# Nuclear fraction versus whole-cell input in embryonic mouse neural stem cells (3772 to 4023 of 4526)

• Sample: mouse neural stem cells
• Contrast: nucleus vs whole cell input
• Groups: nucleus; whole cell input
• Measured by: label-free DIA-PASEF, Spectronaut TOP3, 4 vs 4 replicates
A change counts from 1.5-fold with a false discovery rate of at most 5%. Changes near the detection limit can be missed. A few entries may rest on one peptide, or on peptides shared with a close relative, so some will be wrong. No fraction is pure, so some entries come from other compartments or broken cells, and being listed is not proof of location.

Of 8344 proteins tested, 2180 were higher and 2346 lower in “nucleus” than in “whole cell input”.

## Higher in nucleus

| gene | name | fold | same direction in | q |
| --- | --- | --- | --- | --- |
| Sav1 | Protein salvador homolog 1 | 1.7-fold | 4/4 | 0.003 |
| Sgce | Epsilon-sarcoglycan | 1.7-fold | 4/4 | 0.04 |
| Lipt1 | Lipoyl amidotransferase LIPT1, mitochondrial | 1.7-fold | 4/4 | 0.003 |
| Lima1 | LIM domain and actin-binding protein 1 | 1.7-fold | 4/4 | 0.006 |
| Acvr1 | Activin receptor type-1 | 1.7-fold | 4/4 | 0.006 |
| Pars2 | Probable proline--tRNA ligase, mitochondrial | 1.7-fold | 4/4 | 0.01 |
| Rpusd4 | Pseudouridylate synthase RPUSD4, mitochondrial | 1.7-fold | 4/4 | 0.003 |
| Acot8 | Acyl-coenzyme A thioesterase 8 | 1.7-fold | 4/4 | 0.002 |
| Exosc4 | Exosome complex component RRP41 | 1.7-fold | 4/4 | 0.002 |
| Ppp1r12c | Protein phosphatase 1 regulatory subunit 12C | 1.7-fold | 4/4 | 0.001 |
| Gpc2 | Glypican-2 | 1.7-fold | 4/4 | 0.02 |
| Golga3 | Golgin subfamily A member 3 | 1.7-fold | 4/4 | 0.04 |
| Pno1 | RNA-binding protein PNO1 | 1.7-fold | 4/4 | 0.001 |
| Afg3l2 | Mitochondrial inner membrane m-AAA protease component AFG3L2 | 1.7-fold | 4/4 | 0.01 |
| Ptpmt1 | Phosphatidylglycerophosphatase and protein-tyrosine phosphatase 1 | 1.7-fold | 4/4 | 0.02 |
| Pex14 | Peroxisomal membrane protein PEX14 | 1.7-fold | 4/4 | 0.002 |
| Pptc7 | Protein phosphatase PTC7 homolog | 1.7-fold | 3/3 | 0.02 |
| Ntrk3 | NT-3 growth factor receptor | 1.7-fold | 4/4 | 0.0008 |
| Gng7 | Guanine nucleotide-binding protein G(I)/G(S)/G(O) subunit gamma-7 | 1.7-fold | 4/4 | 0.02 |
| Cenpb | Major centromere autoantigen B | 1.7-fold | 4/4 | 0.006 |
| Lsm8 | U6 snRNA-associated Sm-like protein LSm8 | 1.7-fold | 4/4 | 0.02 |
| Spred1 | Sprouty-related, EVH1 domain-containing protein 1 | 1.7-fold | 4/4 | 0.004 |
| Ufl1 | E3 UFM1-protein ligase 1 | 1.7-fold | 4/4 | 0.002 |
| Atp2b1 | Plasma membrane calcium-transporting ATPase 1 | 1.7-fold | 4/4 | 0.009 |
| Znf518b | Zinc finger protein 518B | 1.7-fold | 4/4 | 0.01 |
| Cd44 | CD44 antigen | 1.7-fold | 4/4 | 0.007 |
| Setbp1 | SET-binding protein | 1.7-fold | 4/4 | 0.003 |
| Tmem47 | Transmembrane protein 47 | 1.7-fold | 4/4 | 0.01 |
| Slc25a15 | Mitochondrial ornithine transporter 1 | 1.7-fold | 4/4 | 0.01 |
| Jam2 | Junctional adhesion molecule B | 1.7-fold | 4/4 | 0.004 |
| Atp1a1 | Sodium/potassium-transporting ATPase subunit alpha-1 | 1.7-fold | 4/4 | 0.001 |
| Nphp4 | Nephrocystin-4 | 1.7-fold | 4/4 | 0.006 |
| D17h6s53e | Uncharacterized protein C6orf47 homolog | 1.7-fold | 4/4 | 0.001 |
| Snapc2 | snRNA-activating protein complex subunit 2 | 1.7-fold | 4/4 | 0.0007 |
| Pitpnm2 | Membrane-associated phosphatidylinositol transfer protein 2 | 1.7-fold | 4/4 | 0.002 |
| Kpna2 | Importin subunit alpha-1 | 1.7-fold | 4/4 | 0.002 |
| Cers4 | Ceramide synthase 4 | 1.7-fold | 3/3 | 0.01 |
| Blzf1 | Golgin-45 | 1.7-fold | 4/4 | 0.009 |
| Mdga1 | MAM domain-containing glycosylphosphatidylinositol anchor protein 1 | 1.7-fold | 4/4 | 0.02 |
| Robo1 | Roundabout homolog 1 | 1.7-fold | 4/4 | 0.01 |
| Bbx | HMG box transcription factor BBX | 1.7-fold | 4/4 | 0.007 |
| Jak1 | Tyrosine-protein kinase JAK1 | 1.7-fold | 4/4 | 0.005 |
| Igf2 | Insulin-like growth factor 2 | 1.7-fold | 3/3 | 0.04 |
| Prrx1 | Paired mesoderm homeobox protein 1 | 1.7-fold | 4/4 | 0.002 |
| Atp13a2 | Polyamine-transporting ATPase 13A2 | 1.7-fold | 2/2 | 0.04 |
| Ptx3 | Pentraxin-related protein PTX3 | 1.7-fold | 4/4 | 0.0005 |
| Zswim5 | Zinc finger SWIM domain-containing protein 5 | 1.7-fold | 4/4 | 0.03 |
| Pdha1 | Pyruvate dehydrogenase E1 component subunit alpha, somatic form, mitochondrial | 1.7-fold | 4/4 | 0.002 |
| Cdk8 | Cyclin-dependent kinase 8 | 1.7-fold | 4/4 | 0.004 |
| Slc1a3 | Excitatory amino acid transporter 1 | 1.7-fold | 4/4 | 0.002 |
| Aplf | Aprataxin and PNK-like factor | 1.7-fold | 4/4 | 0.02 |
| Lipt2 | Octanoyl-[acyl-carrier-protein]:protein N-octanoyltransferase LIPT2, mitochondrial | 1.7-fold | 4/4 | 0.003 |
| Itm2a | Integral membrane protein 2A | 1.7-fold | 4/4 | 0.004 |
| Ndel1 | Nuclear distribution protein nudE-like 1 | 1.7-fold | 4/4 | 0.01 |
| Ptpn21 | Tyrosine-protein phosphatase non-receptor type 21 | 1.7-fold | 4/4 | 0.02 |
| Cenpq | Centromere protein Q | 1.7-fold | 4/4 | 0.03 |
| Zbtb5 | Zinc finger and BTB domain-containing protein 5 | 1.7-fold | 4/4 | 0.002 |
| Znf207 | BUB3-interacting and GLEBS motif-containing protein ZNF207 | 1.7-fold | 4/4 | 0.001 |
| Mgmt | Methylated-DNA--protein-cysteine methyltransferase | 1.7-fold | 4/4 | 0.01 |
| Cct3 | T-complex protein 1 subunit gamma | 1.7-fold | 4/4 | 0.003 |
| Fam234a | Protein FAM234A | 1.7-fold | 4/4 | 0.008 |
| Rpn2 | Dolichyl-diphosphooligosaccharide--protein glycosyltransferase subunit 2 | 1.7-fold | 4/4 | 0.005 |
| Sox11 | Transcription factor SOX-11 | 1.7-fold | 4/4 | 0.006 |
| Ranbp2 | E3 SUMO-protein ligase RanBP2 | 1.7-fold | 4/4 | 0.007 |
| Phldb2 | Pleckstrin homology-like domain family B member 2 | 1.7-fold | 4/4 | 0.002 |
| Gpkow | G-patch domain and KOW motifs-containing protein | 1.7-fold | 4/4 | 0.0006 |
| Nphp1 | Nephrocystin-1 | 1.7-fold | 4/4 | 0.007 |
| Man2a2 | Alpha-mannosidase 2x | 1.7-fold | 4/4 | 0.006 |
| Supt20h | Transcription factor SPT20 homolog | 1.7-fold | 4/4 | 0.004 |
| Kank3 | KN motif and ankyrin repeat domain-containing protein 3 | 1.7-fold | 4/4 | 0.01 |
| Enpp3 | Ectonucleotide pyrophosphatase/phosphodiesterase family member 3 | 1.7-fold | 4/4 | 0.006 |
| Slc44a1 | Choline transporter-like protein 1 | 1.7-fold | 4/4 | 0.002 |
| B4galt5 | Beta-1,4-galactosyltransferase 5 | 1.7-fold | 3/3 | 0.02 |
| Arhgef17 | Rho guanine nucleotide exchange factor 17 | 1.7-fold | 4/4 | 0.02 |
| Thap12 | 52 kDa repressor of the inhibitor of the protein kinase | 1.7-fold | 4/4 | 0.003 |
| Tbc1d31 | TBC1 domain family member 31 | 1.7-fold | 4/4 | 0.01 |
| Rfc4 | Replication factor C subunit 4 | 1.7-fold | 4/4 | 0.0009 |
| Cop1 | E3 ubiquitin-protein ligase COP1 | 1.7-fold | 4/4 | 0.004 |
| Mgat1 | Alpha-1,3-mannosyl-glycoprotein 2-beta-N-acetylglucosaminyltransferase | 1.7-fold | 4/4 | 0.02 |
| Nsg2 | Neuronal vesicle trafficking-associated protein 2 | 1.7-fold | 4/4 | 0.004 |
| Tmem260 | Protein O-mannosyl-transferase TMEM260 | 1.7-fold | 3/3 | 0.01 |
| Thbs1 | Thrombospondin-1 | 1.7-fold | 4/4 | 0.003 |
| Mpp7 | MAGUK p55 subfamily member 7 | 1.7-fold | 4/4 | 0.001 |
| Sp2 | Transcription factor Sp2 | 1.7-fold | 4/4 | 0.01 |
| Polr1d | DNA-directed RNA polymerases I and III subunit RPAC2 | 1.7-fold | 4/4 | 0.004 |
| Cwc15 | Spliceosome-associated protein CWC15 homolog | 1.7-fold | 4/4 | 0.02 |
| Nrp1 | Neuropilin-1 | 1.7-fold | 4/4 | 0.009 |
| Pole2 | DNA polymerase epsilon subunit 2 | 1.7-fold | 4/4 | 0.002 |
| Kat6a | Histone acetyltransferase KAT6A | 1.7-fold | 4/4 | 0.002 |
| Hsd17b4 | Peroxisomal multifunctional enzyme type 2 | 1.7-fold | 4/4 | 0.006 |
| Naga | Alpha-N-acetylgalactosaminidase | 1.7-fold | 4/4 | 0.0009 |
| Nnt | NAD(P) transhydrogenase, mitochondrial | 1.7-fold | 3/3 | 0.02 |
| Osbpl8 | Oxysterol-binding protein-related protein 8 | 1.7-fold | 4/4 | 0.0009 |
| Samd8 | Sphingomyelin synthase-related protein 1 | 1.7-fold | 4/4 | 0.005 |
| Zbtb9 | Zinc finger and BTB domain-containing protein 9 | 1.7-fold | 4/4 | 0.03 |
| Ano8 | Anoctamin-8 | 1.7-fold | 4/4 | 0.01 |
| Emc7 | Endoplasmic reticulum membrane protein complex subunit 7 | 1.6-fold | 4/4 | 0.01 |
| Rnf169 | E3 ubiquitin-protein ligase RNF169 | 1.6-fold | 4/4 | 0.02 |
| Ssr4 | Translocon-associated protein subunit delta | 1.6-fold | 4/4 | 0.007 |
| Lsm11 | U7 snRNA-associated Sm-like protein LSm11 | 1.6-fold | 4/4 | 0.001 |
| Prorp | Mitochondrial ribonuclease P catalytic subunit | 1.6-fold | 4/4 | 0.009 |
| Atp5mf | ATP synthase F(0) complex subunit f, mitochondrial | 1.6-fold | 4/4 | 0.01 |
| Raet1d | Retinoic acid early-inducible protein 1-delta | 1.6-fold | 3/3 | 0.05 |
| Rbm48 | RNA-binding protein 48 | 1.6-fold | 3/3 | 0.04 |
| Golga2 | Golgin subfamily A member 2 | 1.6-fold | 4/4 | 0.0006 |
| Med30 | Mediator of RNA polymerase II transcription subunit 30 | 1.6-fold | 4/4 | 0.0009 |
| Nxt1 | NTF2-related export protein 1 | 1.6-fold | 4/4 | 0.01 |
| Fbrs | Probable fibrosin-1 | 1.6-fold | 3/3 | 0.02 |
| Las1l | Ribosomal biogenesis protein LAS1L | 1.6-fold | 4/4 | 0.003 |
| Wdr90 | WD repeat-containing protein 90 | 1.6-fold | 4/4 | 0.007 |
| Topors | E3 ubiquitin-protein ligase Topors | 1.6-fold | 4/4 | 0.004 |
| Auh | Methylglutaconyl-CoA hydratase, mitochondrial | 1.6-fold | 4/4 | 0.002 |
| Ubxn4 | UBX domain-containing protein 4 | 1.6-fold | 4/4 | 0.0007 |
| Rp2 | Protein XRP2 | 1.6-fold | 4/4 | 0.007 |
| Ap2b1 | AP-2 complex subunit beta | 1.6-fold | 4/4 | 0.003 |
| Ppil2 | RING-type E3 ubiquitin-protein ligase PPIL2 | 1.6-fold | 4/4 | 0.002 |
| Asxl2 | Putative Polycomb group protein ASXL2 | 1.6-fold | 4/4 | 0.005 |
| Fgfr3 | Fibroblast growth factor receptor 3 | 1.6-fold | 4/4 | 0.002 |
| Crtap | Cartilage-associated protein | 1.6-fold | 4/4 | 0.02 |
| Fam76b | Protein FAM76B | 1.6-fold | 4/4 | 0.0004 |
| Tvp23b | Golgi apparatus membrane protein TVP23 homolog B | 1.6-fold | 3/3 | 0.04 |
| Tbc1d20 | TBC1 domain family member 20 | 1.6-fold | 3/3 | 0.02 |
| Rnf170 | E3 ubiquitin-protein ligase RNF170 | 1.6-fold | 3/3 | 0.01 |
| Lama1 | Laminin subunit alpha-1 | 1.6-fold | 4/4 | 0.01 |
| Ctbp2 | C-terminal-binding protein 2 | 1.6-fold | 4/4 | 0.002 |
| Pycr2 | Pyrroline-5-carboxylate reductase 2 | 1.6-fold | 4/4 | 0.009 |

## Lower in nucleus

| symbol | description | fold | same direction in | q |
| --- | --- | --- | --- | --- |
| Copa | Coatomer subunit alpha | 1.9-fold | 4/4 | 0.0001 |
| Pa2g4 | Proliferation-associated protein 2G4 | 1.9-fold | 4/4 | 0.0004 |
| Araf | Serine/threonine-protein kinase A-Raf | 1.9-fold | 4/4 | 0.002 |
| Ube2d2 | Ubiquitin-conjugating enzyme E2 D2 | 1.9-fold | 4/4 | 0.004 |
| Fis1 | Mitochondrial fission 1 protein | 1.9-fold | 4/4 | 0.04 |
| Uck1 | Uridine-cytidine kinase 1 | 1.9-fold | 4/4 | 0.003 |
| Snx4 | Sorting nexin-4 | 1.9-fold | 3/3 | 0.0009 |
| Trappc6b | Trafficking protein particle complex subunit 6B | 1.9-fold | 3/3 | 0.001 |
| Gmpr | GMP reductase 1 | 1.9-fold | 3/3 | 0.02 |
| Ppp2r1b | Serine/threonine-protein phosphatase 2A 65 kDa regulatory subunit A beta isoform | 1.9-fold | 4/4 | 0.0004 |
| Irf3 | Interferon regulatory factor 3 | 1.9-fold | 4/4 | 8e-05 |
| Ppp2cb | Serine/threonine-protein phosphatase 2A catalytic subunit beta isoform | 1.9-fold | 4/4 | 0.0002 |
| Clasp2 | CLIP-associating protein 2 | 1.9-fold | 4/4 | 0.001 |
| Gap43 | Neuromodulin | 1.9-fold | 4/4 | 0.001 |
| Gaa | Lysosomal alpha-glucosidase | 1.9-fold | 4/4 | 0.03 |
| Taco1 | Translational activator of cytochrome c oxidase 1 | 1.9-fold | 4/4 | 0.007 |
| Patl1 | Protein PAT1 homolog 1 | 1.9-fold | 4/4 | 0.0007 |
| Actr3 | Actin-related protein 3 | 1.9-fold | 4/4 | 0.0004 |
| Ppp2ca | Serine/threonine-protein phosphatase 2A catalytic subunit alpha isoform | 1.9-fold | 4/4 | 0.0009 |
| Rps16 | Small ribosomal subunit protein uS9 | 1.9-fold | 4/4 | 0.002 |
| Mettl21A | Protein N-lysine methyltransferase METTL21A | 1.9-fold | 3/3 | 0.002 |
| Ubxn6 | UBX domain-containing protein 6 | 1.9-fold | 4/4 | 0.0004 |
| Cdc42bpa | Serine/threonine-protein kinase MRCK alpha | 1.9-fold | 4/4 | 0.0004 |
| Cmtr1 | Cap-specific mRNA (nucleoside-2'-O-)-methyltransferase 1 | 1.9-fold | 4/4 | 0.0001 |
| Efl1 | Elongation factor-like GTPase 1 | 1.9-fold | 4/4 | 0.0007 |
| Sucla2 | Succinate--CoA ligase [ADP-forming] subunit beta, mitochondrial | 1.9-fold | 4/4 | 0.007 |
| Desi1 | Desumoylating isopeptidase 1 | 1.9-fold | 4/4 | 0.003 |
| Vps33a | Vacuolar protein sorting-associated protein 33A | 1.9-fold | 4/4 | 0.002 |
| Crls1 | Cardiolipin synthase (CMP-forming) | 1.9-fold | 3/3 | 0.003 |
| Rnf25 | E3 ubiquitin-protein ligase RNF25 | 1.9-fold | 4/4 | 0.0007 |
| Ctsd | Cathepsin D | 1.9-fold | 4/4 | 0.03 |
| Dhx57 | Putative ATP-dependent RNA helicase DHX57 | 1.9-fold | 4/4 | 0.002 |
| Tead4 | Transcriptional enhancer factor TEF-3 | 1.9-fold | 3/3 | 0.03 |
| Dlg4 | Disks large homolog 4 | 1.9-fold | 4/4 | 0.001 |
| Rnaseh2b | Ribonuclease H2 subunit B | 1.9-fold | 4/4 | 0.0002 |
| Mapk9 | Mitogen-activated protein kinase 9 | 1.9-fold | 4/4 | 0.01 |
| Rgp1 | RAB6A-GEF complex partner protein 2 | 1.9-fold | 3/3 | 0.004 |
| Eif2d | Eukaryotic translation initiation factor 2D | 1.9-fold | 4/4 | 0.002 |
| Rabggtb | Geranylgeranyl transferase type-2 subunit beta | 1.9-fold | 4/4 | 0.03 |
| Mon1b | Vacuolar fusion protein MON1 homolog B | 1.9-fold | 4/4 | 0.009 |
| Raf1 | RAF proto-oncogene serine/threonine-protein kinase | 1.9-fold | 4/4 | 0.0001 |
| Stard5 | StAR-related lipid transfer protein 5 | 1.9-fold | 3/3 | 0.03 |
| Mtch2 | Mitochondrial carrier homolog 2 | 1.9-fold | 4/4 | 0.04 |
| Gins3 | DNA replication complex GINS protein PSF3 | 1.9-fold | 4/4 | 0.01 |
| Nme7 | Nucleoside diphosphate kinase homolog 7 | 1.9-fold | 4/4 | 0.004 |
| Kif1c | Kinesin-like protein KIF1C | 1.8-fold | 4/4 | 0.005 |
| Tti2 | TELO2-interacting protein 2 | 1.8-fold | 4/4 | 0.002 |
| Ythdf1 | YTH domain-containing family protein 1 | 1.8-fold | 4/4 | 0.002 |
| Ldah | Lipid droplet-associated hydrolase | 1.8-fold | 4/4 | 0.04 |
| Map1lc3a | Microtubule-associated protein 1 light chain 3 alpha | 1.8-fold | 4/4 | 0.007 |
| Dennd2a | DENN domain-containing protein 2A | 1.8-fold | 4/4 | 0.0003 |
| Gtf2e1 | General transcription factor IIE subunit 1 | 1.8-fold | 4/4 | 0.0002 |
| Vps52 | Vacuolar protein sorting-associated protein 52 homolog | 1.8-fold | 4/4 | 0.0003 |
| Camkk2 | Calcium/calmodulin-dependent protein kinase kinase 2 | 1.8-fold | 3/3 | 0.008 |
| Armc8 | Armadillo repeat-containing protein 8 | 1.8-fold | 4/4 | 0.0003 |
| Arpc5 | Actin-related protein 2/3 complex subunit 5 | 1.8-fold | 4/4 | 0.0008 |
| Pip4k2b | Phosphatidylinositol 5-phosphate 4-kinase type-2 beta | 1.8-fold | 4/4 | 0.001 |
| Rpl10 | Large ribosomal subunit protein uL16 | 1.8-fold | 4/4 | 0.0006 |
| Tnrc6c | Trinucleotide repeat-containing gene 6C protein | 1.8-fold | 4/4 | 0.0005 |
| Fth1 | Ferritin heavy chain | 1.8-fold | 4/4 | 0.04 |
| Cops2 | COP9 signalosome complex subunit 2 | 1.8-fold | 4/4 | 0.001 |
| Pik3r4 | Phosphoinositide 3-kinase regulatory subunit 4 | 1.8-fold | 4/4 | 0.0004 |
| Rangrf | Ran guanine nucleotide release factor | 1.8-fold | 3/3 | 0.03 |
| Tns3 | Tensin-3 | 1.8-fold | 3/3 | 0.02 |
| Rpl11 | Large ribosomal subunit protein uL5 | 1.8-fold | 4/4 | 0.002 |
| Nisch | Nischarin | 1.8-fold | 4/4 | 0.0003 |
| Arpc2 | Actin-related protein 2/3 complex subunit 2 | 1.8-fold | 4/4 | 0.0004 |
| Cryzl1 | Quinone oxidoreductase-like protein 1 | 1.8-fold | 4/4 | 0.001 |
| Fam83d | Protein FAM83D | 1.8-fold | 3/3 | 0.004 |
| Ascc2 | Activating signal cointegrator 1 complex subunit 2 | 1.8-fold | 4/4 | 0.002 |
| Irs2 | Insulin receptor substrate 2 | 1.8-fold | 3/3 | 0.02 |
| Rps3 | Small ribosomal subunit protein uS3 | 1.8-fold | 4/4 | 0.002 |
| Cr1l | Complement component receptor 1-like protein | 1.8-fold | 3/3 | 0.04 |
| Cul2 | Cullin-2 | 1.8-fold | 4/4 | 0.0003 |
| Pik3r1 | Phosphatidylinositol 3-kinase regulatory subunit alpha | 1.8-fold | 3/3 | 0.01 |
| Rttn | Rotatin | 1.8-fold | 4/4 | 0.002 |
| Rps14 | Small ribosomal subunit protein uS11 | 1.8-fold | 4/4 | 0.006 |
| Otud4 | OTU domain-containing protein 4 | 1.8-fold | 4/4 | 0.0005 |
| Cdkn2aip | CDKN2A-interacting protein | 1.8-fold | 4/4 | 0.003 |
| Pus7l | Pseudouridylate synthase PUS7L | 1.8-fold | 3/3 | 0.006 |
| Diaph1 | Protein diaphanous homolog 1 | 1.8-fold | 4/4 | 0.001 |
| Eif4g2 | Eukaryotic translation initiation factor 4 gamma 2 | 1.8-fold | 4/4 | 0.003 |
| Limd2 | LIM domain-containing protein 2 | 1.8-fold | 4/4 | 0.0002 |
| Gins4 | DNA replication complex GINS protein SLD5 | 1.8-fold | 4/4 | 0.01 |
| Asb3 | Ankyrin repeat and SOCS box protein 3 | 1.8-fold | 4/4 | 0.005 |
| Tmem87b | Transmembrane protein 87B | 1.8-fold | 3/3 | 0.04 |
| Tab2 | TGF-beta-activated kinase 1 and MAP3K7-binding protein 2 | 1.8-fold | 4/4 | 0.02 |
| Atp5pd | ATP synthase peripheral stalk subunit d, mitochondrial | 1.8-fold | 4/4 | 0.04 |
| Gins1 | DNA replication complex GINS protein PSF1 | 1.8-fold | 4/4 | 0.003 |
| Rps21 | Small ribosomal subunit protein eS21 | 1.8-fold | 4/4 | 0.01 |
| Q3UE31 | Uncharacterized protein KIAA0930 homolog | 1.8-fold | 4/4 | 0.003 |
| Agap3 | Arf-GAP with GTPase, ANK repeat and PH domain-containing protein 3 | 1.8-fold | 4/4 | 0.0002 |
| Tjap1 | Tight junction-associated protein 1 | 1.8-fold | 4/4 | 0.002 |
| Cnot11 | CCR4-NOT transcription complex subunit 11 | 1.8-fold | 4/4 | 0.002 |
| Maf1 | Repressor of RNA polymerase III transcription MAF1 homolog | 1.8-fold | 3/3 | 0.02 |
| Kctd15 | BTB/POZ domain-containing protein KCTD15 | 1.8-fold | 4/4 | 0.001 |
| Borcs5 | BLOC-1-related complex subunit 5 | 1.8-fold | 4/4 | 0.004 |
| Fhl3 | Four and a half LIM domains protein 3 | 1.8-fold | 4/4 | 0.03 |
| Cog8 | Conserved oligomeric Golgi complex subunit 8 | 1.8-fold | 3/3 | 0.01 |
| Ppa2 | Inorganic pyrophosphatase 2, mitochondrial | 1.8-fold | 4/4 | 0.002 |
| Mob3a | MOB kinase activator 3A | 1.8-fold | 4/4 | 0.002 |
| Gorasp2 | Golgi reassembly-stacking protein 2 | 1.8-fold | 4/4 | 0.004 |
| Unc45a | Protein unc-45 homolog A | 1.8-fold | 4/4 | 0.002 |
| Myh10 | Myosin-10 | 1.8-fold | 4/4 | 0.05 |
| Spart | Spartin | 1.8-fold | 4/4 | 0.007 |
| Fam136a | Protein FAM136A | 1.8-fold | 4/4 | 0.02 |
| Dnajc2 | DnaJ homolog subfamily C member 2 | 1.8-fold | 4/4 | 0.001 |
| Spns1 | Protein spinster homolog 1 | 1.8-fold | 4/4 | 0.004 |
| Gnl2 | Nucleolar GTP-binding protein 2 | 1.8-fold | 4/4 | 0.002 |
| Cep78 | Centrosomal protein of 78 kDa | 1.8-fold | 4/4 | 0.0006 |
| Nek4 | Serine/threonine-protein kinase Nek4 | 1.8-fold | 4/4 | 0.002 |
| Q8K039 | Uncharacterized protein KIAA1143 homolog | 1.8-fold | 3/3 | 0.04 |
| Mlh1 | DNA mismatch repair protein Mlh1 | 1.8-fold | 4/4 | 0.0005 |
| Cops6 | COP9 signalosome complex subunit 6 | 1.8-fold | 4/4 | 0.0005 |
| Ppp2r1a | Serine/threonine-protein phosphatase 2A 65 kDa regulatory subunit A alpha isoform | 1.8-fold | 4/4 | 0.003 |
| Prkaa2 | 5'-AMP-activated protein kinase catalytic subunit alpha-2 | 1.8-fold | 2/2 | 0.04 |
| Trip6 | Thyroid receptor-interacting protein 6 | 1.8-fold | 4/4 | 0.004 |
| Prkcd | Protein kinase C delta type | 1.8-fold | 4/4 | 0.003 |
| Jtb | Protein JTB | 1.8-fold | 4/4 | 0.006 |
| Ppp2r5c | Serine/threonine-protein phosphatase 2A 56 kDa regulatory subunit gamma isoform | 1.8-fold | 4/4 | 0.0004 |
| Gak | Cyclin-G-associated kinase | 1.8-fold | 4/4 | 0.007 |
| Klhdc3 | Kelch domain-containing protein 3 | 1.8-fold | 3/3 | 0.008 |
| Zfyve16 | Zinc finger FYVE domain-containing protein 16 | 1.8-fold | 4/4 | 0.01 |
| Dvl3 | Segment polarity protein dishevelled homolog DVL-3 | 1.8-fold | 4/4 | 0.007 |
| Ptpn9 | Tyrosine-protein phosphatase non-receptor type 9 | 1.8-fold | 4/4 | 0.002 |
| Pold3 | DNA polymerase delta subunit 3 | 1.8-fold | 4/4 | 0.0002 |